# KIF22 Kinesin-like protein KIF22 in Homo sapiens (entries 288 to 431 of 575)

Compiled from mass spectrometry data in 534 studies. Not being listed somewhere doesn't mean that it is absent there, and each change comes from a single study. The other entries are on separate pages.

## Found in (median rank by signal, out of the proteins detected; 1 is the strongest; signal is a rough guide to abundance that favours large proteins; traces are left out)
EBC-1 cells: no. 4400 of 7100 (1 study)
DAOY cells: no. 4400 of 7000 (1 study)
A549-hACE2 cells: no. 4400 of 6700 (1 study)
Merkel cell carcinoma xenograft tumor (Homo sapiens with Mus musculus): no. 5500 of 11000 (1 study)
PSN1 cells: no. 5000 of 8900 (1 study)
WM239A cells: no. 4500 of 7100 (1 study)
NCI-H1975 cells: no. 4800 of 7900 (1 study)
ovarian tumor: no. 4900 of 8100 (2 studies, 4600 to 5200)
urothelial cells (Homo sapiens with BK polyomavirus): no. 4700 of 7500 (1 study)
MCF10A cells: no. 5000 of 8400 (2 studies, 4500 to 5500)
melanoma cells: no. 4800 of 7400 (1 study)
renal proximal tubular epithelial cells: no. 4900 of 7500 (1 study)
urothelial cells: no. 4900 of 7500 (1 study)
colorectal tumor: no. 5100 of 8000 (2 studies, 3900 to 6200)
iPSC-derived neuronal cells: no. 5000 of 7600 (1 study)
colon organoids: no. 5000 of 7500 (1 study)
leukemic stem/progenitor cells: no. 5300 of 7800 (1 study)
iPSC-derived macrophages: no. 5900 of 9100 (1 study)

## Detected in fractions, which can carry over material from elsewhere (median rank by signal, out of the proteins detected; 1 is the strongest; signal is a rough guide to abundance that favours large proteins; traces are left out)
HEK293 cells, chromatin: no. 430 of 4500 (1 study)
KBM-7 cells, chromatin: no. 580 of 3200 (1 study)
U2OS cells, chromatin: no. 620 of 3600 (2 studies, 360 to 870)
Huh7 cells, nucleus: no. 700 of 4200 (1 study)
HCT116 cells, nucleus: no. 880 of 4700 (1 study)
HAP1 cells, nucleus: no. 640 of 2400 (1 study)
fibroblasts, nucleus (Homo sapiens with Murine respirovirus): no. 1100 of 6600 (1 study)
RPE1 cells, chromatin: no. 900 of 4600 (1 study)
BEAS-2B cells, nucleus: no. 870 of 3600 (1 study)
fibroblasts, nucleus: no. 1300 of 6600 (1 study)
HEK293 cells, Sarkosyl-soluble fraction: no. 940 of 3300 (1 study)

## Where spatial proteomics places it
nucleus: NCI-H1568 cells, NCI-H2009 cells, NCI-H727 cells, U2OS cells, HEK293 cells
nucleus, including speckles: HCC827 cells, MCF7 cells, NCI-H322 cells, U251 cells

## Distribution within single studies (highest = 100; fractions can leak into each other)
bone cancer cell lines 100, esophagus cancer cell lines 66, haematopoietic and lymphoid cancer cell lines 65, autonomic ganglia cancer cell lines 63, down to pleura cancer cell lines 27
MDA-MB-453 cells 100, HCC1599 cells 79, HCC1937 cells 64, BT-549 cells 62, down to SUM185PE cells 38
embryoid bodies 100, induced pluripotent stem cells 93, foreskin fibroblasts 25
embryonic stem cells 100, embryoid bodies 79, foreskin fibroblasts 56
KOPN-8 cells cell surface 100, BEL-1 cells cell surface 100, BV-173 cells cell surface 72, RS4;11 cells cell surface 49, down to EBV B lymphoblastoid cells cell surface 14
RS4;11 cells 100, SKM-1 cells 97, PL-21 cells 95, ML-2 cells 94, down to MV4-11 cells 35
KYSE-270 cells 100, SU.86.86 cells 75, TT cells 32, COR-L24 cells 30
HCT116 cells 100, HEK293T cells 92, U2OS cells 65, RPE1 cells 54
PH5CH hepatocytes 100, Hep3B cells 91, HLF cells 68, Huh7 cells 65, down to SNU-182 cells 33
K562 cells 100, NCI-H2030 cells 72, SK-MEL-2 cells 65, Jurkat cells 62, down to NCI-H1975 cells 29
PANC-1 cells 100, SW1990 cells 100, MIA PaCa-2 cells 92, HPAC cells 50, down to Panc 10.05 cells 19
K562 cells 100, MCF7 cells 39, U2OS cells 37, Jurkat cells 35, down to LNCaP cells 2
PH5CM-LTb1 cells 100, PH5CH-LTm cells 99, PH5CH cells 95, Hep3B cells 86, down to SNU-182 cells 31
GIN8 cells 100, GIN31 cells 75, GIN28 cells 60, astrocytes 32
fractions of neural stem cells: nucleus 100, whole 21, cytosol 5

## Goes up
22Rv1 prostate cancer cells vs benign RWPE-1 cells, both in MEM [human 22Rv1 prostate cancer cells vs human RWPE-1 benign prostate epithelial cells]: 1.6-fold (n=3)
dBET6-resistant vs parental [human A1847 ovarian cancer cells]: 1.7-fold (n=4)
thalidomide-degrader-resistant vs parental [human A1847 ovarian cancer cells]: 1.6-fold (n=4)
CR-1-31-B (10 nM, 36 h) vs DMSO [human A375 melanoma cells]: 1.9-fold (n=4)
EBV infection (4 days) vs uninfected [primary B cells isolated from human peripheral blood and cultured]: 12-fold (n=3)
EBV infection (7 days) vs uninfected [primary B cells isolated from human peripheral blood and cultured]: 9.3-fold (n=3)
EBV infection (14 days) vs uninfected [primary B cells isolated from human peripheral blood and cultured]: 8.7-fold (n=3)
EBV infection (28 days) vs uninfected [primary B cells isolated from human peripheral blood and cultured]: 6.3-fold (n=3)
cysteine vs untreated [human cultured cells]: 1.7-fold (n=3)
polychromatophilic stage vs late basophilic stage [FACS-sorted erythroid cells from in vitro differentiation of human CD34+ hematopoietic stem and progenitor cells]: 1.9-fold (n=4)
Sendai virus (8 h) vs uninfected [human fibroblast cells]: 1.4-fold (n=2)
heat shock vs control [crude chromatin fraction of human HEK293 cells]: 2.4-fold (n=3)
heat shock followed by recovery vs control [crude chromatin fraction of human HEK293 cells]: 2.3-fold (n=3)
hypoxia (1% O2, 1 week) vs normoxia (21% O2) [human HEK293 wild-type cells]: 1.7-fold (n=3)
MLN4924 (2 µM, 24 h) vs DMSO [human HEK293T cells]: 1.6-fold (n=3)
chronic heat stress 39 °C for 1 day vs 37 °C, wild type [human HEK293T cells]: 1.7-fold (n=3)
MG132 vs DMSO in complete medium [human HEK293T cells]: 2.4-fold (n=4)
MLN4924 vs DMSO in complete medium [human HEK293T cells]: 3.2-fold (n=4)
MG132 vs DMSO in cysteine-free medium [human HEK293T cells]: 2.3-fold (n=4)
MLN4924 vs DMSO in cysteine-free medium [human HEK293T cells]: 1.6-fold (n=4)
day 11 vs day 7 of culture [human hematopoietic stem cells cultured ex vivo]: 5.6-fold (n=4)
HCMV infection (48 h) vs mock, in wild-type cells [human HFF-1 foreskin fibroblasts]: 5.1-fold (n=4)
HCMV infection (72 h) vs mock, in wild-type cells [human HFF-1 foreskin fibroblasts]: quantified only in WT HCMV 72h (n=4)
HCMV infection (48 h) vs mock, in ZAP knockout cells [human HFF-1 foreskin fibroblasts]: quantified only in KO HCMV 48h (n=4)
narciclasine (24 h) vs DMSO [human HMC3 microglial cells]: 1.5-fold (n=3)
Torin2 (24 h) vs DMSO [human HMC3 microglial cells]: 1.7-fold (n=3)
NCGC-6782 (1 µM, 24 h) vs DMSO [human HT-1080 cells]: 1.7-fold (n=4)
6 h (S phase) vs 0 h after release from palbociclib arrest [human hTERT-RPE-1 cells synchronised with palbociclib]: 1.7-fold (n=2)
10 h (G2) vs 0 h after release from palbociclib arrest [human hTERT-RPE-1 cells synchronised with palbociclib]: 2.4-fold (n=2)
15 h (M/early G1) vs 0 h after release from palbociclib arrest [human hTERT-RPE-1 cells synchronised with palbociclib]: 2.6-fold (n=2)
8 uM Bortezomib (4 h) vs untreated, proliferative cells [human IMR90 lung fibroblasts]: 1.6-fold (n=4)
8 uM Bortezomib (4 h) vs untreated, senescent cells [human IMR90 lung fibroblasts]: 1.8-fold (n=4)
FAM134A/B/C, TEX264 and CCPG1 quintuple knockout vs wild type [day-12 induced neurons derived from human H9 embryonic stem cells]: 1.4-fold (n=3)
CCPG1 loss added to FAM134A/B/C and TEX264 quadruple knockout (quintuple vs quadruple knockout) [day-12 induced neurons derived from human H9 embryonic stem cells]: 1.3-fold (n=3)
ATG12 knockout vs wild type [day-12 induced neurons derived from human H9 embryonic stem cells]: 1.3-fold (n=3)
iPSC 201B7 vs parental dermal fibroblasts [human induced pluripotent stem cells 201B7 vs human dermal fibroblasts HDF1388 in culture]: 9.3-fold (n=3)
passage 0 vs day 17 of differentiation [human induced pluripotent stem cells differentiated into keratinocytes in culture]: 1.8-fold (n=5)
activation for 6 h vs unstimulated [human Jurkat T cells]: 1.7-fold (n=3)
pitavastatin plus GGPP vs pitavastatin alone, in BRAF-inhibitor resistant cells [human K029A melanoma cells]: 1.6-fold (n=3)
squamous cell carcinoma vs adenocarcinoma [early-stage non-small cell lung cancer tumours]: 1.4-fold (n=32)
large cell carcinoma vs adenocarcinoma [early-stage non-small cell lung cancer tumours]: 1.6-fold (n=22)
large cell neuroendocrine carcinoma vs adenocarcinoma [early-stage non-small cell lung cancer tumours]: 2.4-fold (n=10)
long-term estrogen-deprived (LTED) vs parental, both serum-starved and unstimulated [human MCF7 breast cancer cells]: 2.4-fold (n=3)
tamoxifen-resistant (TAMR) vs parental, both serum-starved and unstimulated [human MCF7 breast cancer cells]: 1.7-fold (n=3)
long-term estrogen deprivation vs parental regular medium [human MCF7 breast cancer cells]: 1.8-fold (n=3)
cisplatin-resistant vs cisplatin-sensitive [human MDA-MB-231 triple-negative breast cancer cells]: 2.2-fold (n=3)
cisplatin-resistant vs cisplatin-sensitive [human MDA-MB-231 triple-negative breast cancer cells]: 1.9-fold (n=3)
actinomycin D (18 h) vs untreated [human MDA-MB-231 breast cancer cells]: 1.8-fold (n=5)
CX-5461 (18 h) vs untreated [human MDA-MB-231 breast cancer cells]: 2.3-fold (n=5)
TR-57 (150 nM, 48 h) vs DMSO vehicle [human MDA-MB-231 triple-negative breast cancer cells]: 2.3-fold (n=11)
talazoparib (50 nM, 48 h) vs DMSO [human MEL202 uveal melanoma cells with SF3B1 R625G mutation]: 1.6-fold (n=3)
3 nM carfilzomib (16 h) vs DMSO [human OPM2 multiple myeloma cells]: 1.3-fold (n=3)
wheldone (1 µM, 24 h) vs DMSO [human OVCAR3 ovarian cancer cells]: 1.9-fold (n=3)
5 uM brequinar (24 h) vs DMSO [human PaTu-8902 pancreatic cancer cells]: 1.4-fold (n=3)
5 uM brequinar (24 h) vs DMSO [human PaTu-8988T pancreatic cancer cells]: 1.6-fold (n=3)
PC3 prostate cancer cells vs benign RWPE-1 cells, both in MEM [human PC3 prostate cancer cells vs human RWPE-1 benign prostate epithelial cells]: 1.8-fold (n=3)
signet ring carcinoma cells vs non-cancerous epithelial cells [laser-microdissected cells from formalin-fixed prostate tissue of a patient with signet ring cell carcinoma]: quantified only in signet ring cells (n=3)
STAU1 knockdown vs control [human RD embryonal rhabdomyosarcoma cells]: 2-fold (n=3)
KSFM vs MEM culture medium in RWPE-1 cells [human RWPE-1 benign prostate epithelial cells]: 1.6-fold (n=3)
retinoic acid (7 days) vs vehicle [human SH-SY5Y neuroblastoma cells]: 2.1-fold (n=3)
retinoic acid in 10% FBS for 6 days vs undifferentiated [human SH-SY5Y neuroblastoma cells]: 2-fold (n=3)
retinoic acid in 3% FBS for 6 days vs undifferentiated [human SH-SY5Y neuroblastoma cells]: 1.9-fold (n=3)
oxaliplatin vs untreated, both with OGT knockdown [human SW620 colorectal cancer cells]: 6.8-fold (n=3)
20 nm ammonium gold nanoparticles (15 µg/mL, 24 h) vs untreated [undifferentiated human THP-1 monocytic cells]: 1.8-fold (n=3)
CPSF6 knockdown vs non-silencing control, both at 32 °C [human U-2 OS osteosarcoma cells]: 2.9-fold (n=4)
32 °C vs 37 °C in CPSF6 knockdown cells [human U-2 OS osteosarcoma cells]: 3.2-fold (n=4)
DON vs untreated [human U937 promonocytic cells]: 1.3-fold (n=3)

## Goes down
6 Gy irradiation (48 h) vs untreated, in PBRM1 knockout cells [human 1BR3-hTERT immortalized fibroblasts]: 5.4-fold (n=2)
PeS-9 (4 µM, 48 h) vs DMSO vehicle [human 22Rv1 prostate cancer cells]: 2.4-fold (n=3)
auranofin vs untreated control [human A375 melanoma cells]: 1.8-fold (n=3)
gemcitabine plus JNK-IN-8 vs gemcitabine alone [human A375 melanoma cells]: 1.6-fold (n=3)
vemurafenib (24 h) vs untreated [human A375 melanoma cells]: 2.5-fold (n=3)
riboflavin-deficient vs 1 µM riboflavin medium, 144 h [human A375 melanoma cells]: 2.3-fold (n=5)
gefitinib (48 h) vs untreated, both with control siRNA [human A431 epidermoid carcinoma cells]: 1.6-fold (n=3)
bleomycin (60 ug/mL, 72 h) vs DMSO control [human A549 lung adenocarcinoma cells]: 3.1-fold (n=5)
dexamethasone (1 µM, 48 h) vs untreated [human A549 lung adenocarcinoma cells]: 1.8-fold (n=4)
cisplatin vs dimethylformamide vehicle [human A549 lung carcinoma cells]: 1.9-fold (n=5)
SARS-CoV-2 infection (24 h) vs mock [human A549-ACE2 cells]: 2.7-fold (n=4)
SARS-CoV-2 infection (24 h) vs mock [human Calu-3 cells]: 1.3-fold (n=3)
tazemetostat vs DMSO, wild-type HIV-1 infection [human CD4+ T cells infected in vitro with wild-type HIV-1]: 1.7-fold (n=6)
day 43 vs day 0 of differentiation [human cerebral organoids derived from stem cells]: 1.5-fold (n=4)
day 70 vs day 0 of differentiation [human cerebral organoids derived from stem cells]: 2.2-fold (n=4)
day 120 vs day 0 of differentiation [human cerebral organoids derived from stem cells]: 2.3-fold (n=4)
3 µM Compound X (18 h) vs DMSO vehicle [primary human intrahepatic cholangiocytes grown in culture]: 1.6-fold (n=3)
cortical organoids (IDMA medium) vs undifferentiated iPSCs [10-week cortical organoids differentiated from human induced pluripotent stem cells vs human induced pluripotent stem cells (UCLiOO017-A-1 line)]: quantified only in iPSC (n=3)
14 days of differentiation (PBS) vs undifferentiated [human neural stem cells differentiated in culture for 14 days vs human neural stem cells in culture]: 2.4-fold (n=3)
embryoid body differentiation vs undifferentiated stem cells [embryoid bodies differentiated from human HS980 embryonic stem cells vs human HS980 embryonic stem cells]: 1.4-fold (n=3)
orthochromatic stage vs polychromatophilic stage [FACS-sorted erythroid cells from in vitro differentiation of human CD34+ hematopoietic stem and progenitor cells]: 2.8-fold (n=4)
5 µM DDI199 (48 h) vs untreated [patient-derived GNS166 glioma stem cells]: 9.1-fold (n=3)
5 µM FRB44 vs untreated [patient-derived GNS166 glioma stem cells cultured as adherent neural stem cell cultures]: 3.9-fold (n=4)
5 µM FRB56 vs untreated [patient-derived GNS166 glioma stem cells cultured as adherent neural stem cell cultures]: 3.5-fold (n=4)
gefitinib-resistant HCC827/GR vs parental HCC827 [human HCC827 lung adenocarcinoma cells]: quantified only in HCC827 parental (n=3)
BI03058451 (1 µM, 24 h) vs DMSO [human HEK293 cells]: 1.3-fold (n=3)
AOX expression in COX6B1 knockout vs COX6B1 knockout [human HEK293 cells]: 1.6-fold (n=3)
cysteine-free medium vs complete medium (24 h) [human HEK293T cells]: 1.6-fold (n=4)
sodium butyrate (0.5 mM, 5 days) vs undifferentiated [human HL-60 clone 15 cells]: 2-fold (n=4)
sodium butyrate plus IL-5 (5 days) vs undifferentiated [human HL-60 clone 15 cells]: 1.8-fold (n=4)
CD44 siRNA knockdown vs control [human Hs578T breast cancer cells]: 1.3-fold (n=3)